**Extracellular vesicles from human CD8+ T cell blasts derived from naive cells: protein content**

Naive CD8+ T cells were purified from donor blood and activated with anti-CD3/CD28 beads in the presence of interleukin 2. This drives them to proliferate as blasts. Vesicles released by these blasts during 48 hours in serum-free medium were purified by centrifugation and size-exclusion chromatography.

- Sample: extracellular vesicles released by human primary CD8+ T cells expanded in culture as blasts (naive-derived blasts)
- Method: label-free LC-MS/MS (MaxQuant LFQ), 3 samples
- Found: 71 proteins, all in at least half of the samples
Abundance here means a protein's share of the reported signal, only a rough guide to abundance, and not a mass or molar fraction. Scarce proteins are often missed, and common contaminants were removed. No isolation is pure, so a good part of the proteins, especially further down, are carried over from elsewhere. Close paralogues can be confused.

- ACTG1 Actin gamma 1: 230000 ppm
- TUBA1B Tubulin alpha-1B chain: 69000 ppm, usual location: cytoplasm and cytoskeleton
- GAPDH Glyceraldehyde-3-phosphate dehydrogenase: 49000 ppm, usual location: cytoplasm and cytosol
- TLN1 Talin-1: 46000 ppm, usual location: cell projection and ruffle membrane
- H4C1 Histone H4: 38000 ppm, usual location: nucleus and chromosome
- MSN Moesin: 35000 ppm, usual location: cell membrane and cytoplasm
- ENO1 Alpha-enolase: 31000 ppm, usual location: cytoplasm and cell membrane
- H2AC18/H2AC20 Histone H2A type 2-A: 27000 ppm, usual location: nucleus and chromosome
- MYH9 Myosin-9: 27000 ppm, usual location: cytoplasm and cytoskeleton
- HSPA8 Heat shock cognate 71 kDa protein: 26000 ppm, usual location: cytoplasm and melanosome
- HLA-A HLA class I histocompatibility antigen, A alpha chain: 23000 ppm, usual location: cell membrane and endoplasmic reticulum
- PGK1 Phosphoglycerate kinase 1: 22000 ppm, usual location: cytoplasm and cytosol
- TUBB4B Tubulin beta-4B chain: 21000 ppm, usual location: cytoplasm and cytoskeleton
- CLIC1 Chloride intracellular channel protein 1: 19000 ppm, usual location: nucleus and cytoplasm
- PFN1 Profilin-1: 15000 ppm, usual location: cytoplasm and cytoskeleton
- CFL1 Cofilin-1: 14000 ppm, usual location: nucleus and cytoplasm
- B2M Beta-2-microglobulin: 14000 ppm, usual location: secreted and cell surface
- EEF2 Elongation factor 2: 13000 ppm, usual location: cytoplasm and nucleus
- EEF1A1/EEF1A1P5 Elongation factor 1-alpha 1: 13000 ppm, usual location: cytoplasm and nucleus
- H2BC13/H2BC14/H2BC15/… Histone H2B type 1-L: 13000 ppm, usual location: nucleus and chromosome
- HSP90AB1 Heat shock protein HSP 90-beta: 11000 ppm, usual location: cytoplasm and melanosome
- TUBB Tubulin beta chain: 11000 ppm, usual location: cytoplasm and cytoskeleton
- PKM Pyruvate kinase PKM: 10000 ppm, usual location: cytoplasm and nucleus
- PTPRC Receptor-type tyrosine-protein phosphatase C: 10000 ppm, usual location: cell membrane and membrane raft
- LCK Tyrosine-protein kinase Lck: 9200 ppm, usual location: cell membrane and cytoplasm
- RAP1B Ras-related protein Rap-1b: 8200 ppm, usual location: cell membrane and cytoplasm
- ANXA6 Annexin A6: 8000 ppm, usual location: cytoplasm and melanosome
- PPIA Peptidyl-prolyl cis-trans isomerase A: 7700 ppm, usual location: cytoplasm and secreted
- HSPA1B/HSPA1A Heat shock 70 kDa protein 1B: 7600 ppm, usual location: cytoplasm and cytoskeleton
- FLNA Filamin-A: 7100 ppm, usual location: cytoplasm and cell cortex
- HSP90AA1 Heat shock protein HSP 90-alpha: 6200 ppm, usual location: nucleus and cytoplasm
- ARF1 ADP-ribosylation factor 1: 6200 ppm, usual location: Golgi and synapse
- AHCY Adenosylhomocysteinase: 5900 ppm, usual location: cytoplasm and melanosome
- GNB1 Guanine nucleotide-binding protein G(I)/G(S)/G(T) subunit beta-1: 5500 ppm
- RAC2 Ras-related C3 botulinum toxin substrate 2: 5300 ppm, usual location: cytoplasm
- GNB2 Guanine nucleotide-binding protein G(I)/G(S)/G(T) subunit beta-2: 5200 ppm, found in 2 of 3, usual location: cytoplasm and perinuclear region
- EZR Ezrin: 5100 ppm, usual location: apical cell membrane and cell projection
- YWHAZ 14-3-3 protein zeta/delta: 4900 ppm, usual location: cytoplasm and melanosome
- CORO1A Coronin-1A: 4700 ppm, usual location: cytoplasm and cytoskeleton
- ITGB2 Integrin beta-2: 4500 ppm, usual location: cell membrane and membrane raft
- ALDOA Fructose-bisphosphate aldolase A: 4400 ppm, usual location: cytoplasm and myofibril
- VIM Vimentin: 4300 ppm, usual location: cytoplasm and cytoskeleton
- SLC3A2 Amino acid transporter heavy chain SLC3A2: 3900 ppm, usual location: apical cell membrane and cell membrane
- LDHA L-lactate dehydrogenase A chain: 3900 ppm, usual location: cytoplasm
- CALM3/CALM2/CALM1 Calmodulin-3: 3500 ppm, usual location: cytoplasm and cytoskeleton
- RPLP0/RPLP0P6 Large ribosomal subunit protein uL10: 3100 ppm, usual location: nucleus and cytoplasm
- RAN GTP-binding nuclear protein Ran: 3000 ppm, found in 2 of 3, usual location: nucleus and cytoplasm
- CLTC Clathrin heavy chain 1: 3000 ppm, usual location: cytoplasmic vesicle membrane and membrane
- SLC1A5 Neutral amino acid transporter B(0): 2600 ppm, found in 2 of 3, usual location: cell membrane and melanosome
- TRB/TRBC2 T cell receptor beta chain MC.7.G5: 2400 ppm, usual location: cell membrane
- WDR1 WD repeat-containing protein 1: 2200 ppm, usual location: cytoplasm and cytoskeleton
- EHD1 EH domain-containing protein 1: 2200 ppm, usual location: recycling endosome membrane and early endosome membrane
- GDI2 Rab GDP dissociation inhibitor beta: 2100 ppm, usual location: cytoplasm and membrane
- OGN Mimecan: 1900 ppm, usual location: secreted and extracellular space
- PPP1CA Serine/threonine-protein phosphatase PP1-alpha catalytic subunit: 1800 ppm, usual location: cytoplasm and nucleus
- LCP1 Plastin-2: 1800 ppm, usual location: cytoplasm and cytoskeleton
- CAP1 Adenylyl cyclase-associated protein 1: 1800 ppm, found in 2 of 3, usual location: cell membrane
- GNAI2 Guanine nucleotide-binding protein G(i) subunit alpha-2: 1700 ppm, found in 2 of 3, usual location: cytoplasm and cytoskeleton
- CCT5 T-complex protein 1 subunit epsilon: 1700 ppm, usual location: cytoplasm and cytoskeleton
- RHOA Transforming protein RhoA: 1600 ppm, found in 2 of 3, usual location: cell membrane and cytoplasm
- CCT2 T-complex protein 1 subunit beta: 1600 ppm, usual location: cytoplasm
- CLEC11A C-type lectin domain family 11 member A: 1600 ppm, found in 2 of 3, usual location: cytoplasm and secreted
- PSME2 Proteasome activator complex subunit 2: 1500 ppm
- CD2 T-cell surface antigen CD2: 1300 ppm, usual location: cell membrane
- RPS8 Small ribosomal subunit protein eS8: 1300 ppm, found in 2 of 3, usual location: cytoplasm and membrane
- FASN Fatty acid synthase: 1200 ppm, usual location: cytoplasm and melanosome
- CAND1 Cullin-associated NEDD8-dissociated protein 1: 1200 ppm, found in 2 of 3, usual location: cytoplasm and nucleus
- PYGL Glycogen phosphorylase, liver form: 1100 ppm, found in 2 of 3, usual location: cytoplasm and cytosol
- CCT3 T-complex protein 1 subunit gamma: 1000 ppm, found in 2 of 3, usual location: cytoplasm
- WARS1 Tryptophan--tRNA ligase, cytoplasmic: 960 ppm, found in 2 of 3, usual location: cytoplasm
- LRP1 Prolow-density lipoprotein receptor-related protein 1: 820 ppm, found in 2 of 3, usual location: cell membrane and membrane

Relatively few proteins are identified here. Cytoskeletal proteins (actin, tubulins, talin-1, moesin) and glycolytic enzymes (GAPDH, enolase, phosphoglycerate kinase, pyruvate kinase, LDHA) are prominent. These fit highly metabolically active blasts. The T cell kinase LCK and the amino acid transporter subunit SLC3A2, which rises on activation, are also detected.